# Ppp1r14a (Protein phosphatase 1 regulatory subunit 14A) in Mus musculus

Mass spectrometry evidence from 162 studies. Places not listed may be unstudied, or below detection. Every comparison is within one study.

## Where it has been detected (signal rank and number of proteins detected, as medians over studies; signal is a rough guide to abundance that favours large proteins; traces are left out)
- aortic root  #240 of 2400 (1 study)
- small mesenteric artery  #170 of 1100 (1 study)
- middle cerebral artery  #210 of 1100 (1 study)
- aorta  #510 of 2800 (6 studies, 400 to 2100)
- circle of Willis  #610 of 4000 (1 study)
- superior mesenteric artery  #490 of 2400 (1 study)
- aortic arch  #490 of 1900 (2 studies, 380 to 600)
- lung  #1200 of 5400 (18 studies, middle half 1000 to 2200)
- colon  #1100 of 3400 (11 studies, middle half 900 to 1400)
- stomach  #1800 of 8000 (2 studies, 1500 to 2100)
- cortical GFP-negative cells  #1400 of 4700 (1 study)
- intestine  #1900 of 7600 (3 studies, 1200 to 2200)
- cecum  #1500 of 4200 (1 study)
- corpus callosum  #1700 of 5100 (2 studies, 450 to 2900)
- spinal cord  #1400 of 3500 (3 studies, 940 to 1700)
- spleen  #2300 of 7800 (8 studies, middle half 2000 to 3700)
- glomerulus  #2200 of 6300 (1 study)
- thoracic aorta  #2500 of 7900 (1 study)
- ventral tegmental area  #1600 of 3200 (1 study)
- cortex  #2400 of 6700 (1 study)
- hypothalamus  #2300 of 6300 (5 studies, 1800 to 3500)
- brain  #2200 of 5400 (23 studies, middle half 1400 to 3300)
- prostate  #1700 of 3100 (2 studies, 1600 to 1800)
- forebrain  #2600 of 7600 (1 study)
- distal colon  #2400 of 6000 (1 study)
- cerebellum  #2700 of 6900 (3 studies, 1400 to 3100)
- proximal colon  #2500 of 5900 (1 study)
- brain endothelial cells  #2400 of 4900 (2 studies)
- astrocytes  #2800 of 6200 (1 study)
- lung tumor  #2600 of 5500 (1 study)
- hippocampus  #2700 of 5500 (13 studies, middle half 2100 to 3200)
- testis  #3400 of 8400 (3 studies, 2600 to 3800)
- cerebral cortex  #3100 of 6800 (3 studies, 2600 to 4200)
- epididymal white adipose tissue  #2600 of 4800 (1 study)
- striatum  #2900 of 5700 (5 studies, 2400 to 4500)
- heart  #2700 of 4900 (7 studies, 1900 to 3200)
- ovary  #3200 of 6900 (2 studies, 2700 to 3800)
- prefrontal cortex  #3200 of 6200 (1 study)
- skeletal muscle  #3500 of 7500 (2 studies, 2900 to 4200)
- kidney  #3500 of 7400 (5 studies, 2400 to 4600)
- visceral adipose tissue  #3300 of 6300 (2 studies, 2000 to 4600)
- thalamus  #3900 of 8800 (1 study)
- cardiomyocytes  #3100 of 5500 (1 study)
- liver  #3500 of 6600 (15 studies, middle half 2600 to 4400)
- neocortex  #3100 of 5100 (1 study)
- MutuDC cells  #3600 of 6400 (1 study)
- small intestine  #3700 of 6900 (1 study)
- intestinal epithelial cells  #3900 of 7300 (1 study)
- colon (Mus musculus with Citrobacter rodentium)  #3200 of 4700 (1 study)
- ileum  #3700 of 6100 (1 study)
- brown adipose tissue  #3700 of 6000 (4 studies, 2200 to 4100)
- subcutaneous white adipose tissue  #4000 of 6900 (2 studies, 3400 to 4600)
- subcutaneous adipose tissue  #4600 of 8700 (1 study)
- liver sinusoidal endothelial cells  #4100 of 6500 (1 study)
- microglia  #4600 of 8300 (2 studies, 3500 to 5800)
- embryonic stem cells  #4400 of 7200 (3 studies, 3700 to 4900)
- pancreas  #4500 of 7400 (2 studies, 3500 to 5500)
- neuroblastoma tumor  #4800 of 8200 (2 studies, 2900 to 6800)
- adipose tissue  #4400 of 6500 (1 study)
- mammary xenograft tumor (Homo sapiens with Mus musculus)  #5400 of 8100 (1 study)

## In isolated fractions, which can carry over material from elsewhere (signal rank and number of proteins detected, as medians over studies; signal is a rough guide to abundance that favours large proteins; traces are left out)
- brain and spinal cord, myelin  #710 of 4400 (1 study)

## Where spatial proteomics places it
- cytoplasm  liver

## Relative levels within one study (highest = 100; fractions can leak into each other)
- dorsal spinal cord 100, paw skin 6

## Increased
- brain of C57BL/6J mice; 4 weeks vs 1 week of age: quantified only in 4 weeks (n=9)
- spleen of C57BL/6J mice; 4 weeks vs 1 week of age: 1.6× (n=10)

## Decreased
- aorta arch of adult male Ldlr-/- mice; high-fat diet vs normal chow diet: 2× (n=5)
- aorta segments of adult male Apoe-/- mice; angiotensin II infusion vs saline: 1.7× (n=48)
- aorta segments of adult male Ldlr-/- mice; angiotensin II infusion vs saline: 2.4× (n=48)
- aorta of Ldlr-deficient mice; high-fat diet vs regular chow diet, 3 months: 2.1× (n=4)
- aortic arch of 10-week-old mice (formalin-fixed, paraffin-embedded); LmnaG609G/G609G progeria (Mmp13+/+) vs wild type: 1.6× (n=5)
- corpus callosum of mice; lysolecithin lesion at 7 dpi vs no injection: 1.6× (n=4)
- corpus callosum of mice; lysolecithin lesion at 14 dpi vs no injection: 1.6× (n=5)
- mouse embryonic fibroblasts and early iPSC colonies during reprogramming with Yamanaka factors; CYLD-deficient vs wild-type, day 4 of reprogramming: 2.1× (n=3)
- intestinal epithelial cells isolated from the colon of mice; wild-type Citrobacter rodentium infection vs uninfected: 1.8× (n=2)
- lung of adult C57BL/6J mice; bleomycin (21 days) vs PBS, in wild type: 1.5× (n=3)
- tumor interstitial fluid from lungs of adult mice; R3327-5'A cell injection (lung metastases) vs PBS injection: 5× (n=5)
- MutuDC dendritic cell line from mouse; CpG vs mock: 2× (n=3)
- neocortex lysate of CD-1 mice; E15.5 vs E14: 1.8× (n=3)
- primary hepatocytes isolated from liver of adult male C57BL/6NTac mice and 2D-cultured vs liver of adult male C57BL/6NTac mice; 24 h 2D culture of primary hepatocytes vs whole liver: quantified only in Liver (n=8)
- superior mesenteric artery of 14-week-old mice; smooth muscle-specific LRP1 knockout vs wild type: 2× (n=4)

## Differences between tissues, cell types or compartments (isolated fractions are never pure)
- Mus musculus; isolated brain endothelial cells vs full brain tissue: 2.2× lower (n=4)
- Mus musculus; GFP-positive interneurons vs GFP-negative cells, both sham: 6.8× lower (n=6)
- Mus musculus; distal vs proximal colon epithelium: 1.6× higher (n=4)
- Mus musculus; dorsal spinal cord vs dorsal root ganglia: quantified only in Spinal cord (n=6)
- Mus musculus nuclear extract; lung vs liver, ZT7: 22× higher (n=3)
- Mus musculus; pDC vs cDC1: 3.2× lower (n=4)
- Mus musculus; pDC vs cDC2: 12× lower (n=4)

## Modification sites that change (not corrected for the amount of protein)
- S134 phosphorylation (UID116536): mouse IB10 embryonic stem cells; 0.1 Gy X-rays vs unirradiated, 24 h after irradiation: 1.8× higher (n=6)
- S26 phosphorylation (Q91VC7): Erk1-knockout, Erk2-null mouse embryonic stem cells expressing analogue-sensitive Erk2 Q103A and inducible cRAF-ErT2; 4OHT induction of cRAF-ErT2 (2 h) vs non-induced, both with DMSO: 1.4× lower (n=3)
- S26 phosphorylation (Q91VC7): Erk1-knockout, Erk2-null mouse embryonic stem cells expressing analogue-sensitive Erk2 Q103A and inducible cRAF-ErT2; 1-NM-PP1 vs DMSO pretreatment, both with 4OHT induction: 1.4× higher (n=3)
- S26 phosphorylation (Q91VC7): left ventricle tissue of adult mice; enalapril and metoprolol vs saline, in sham-operated mice: 3.6× higher (n=6)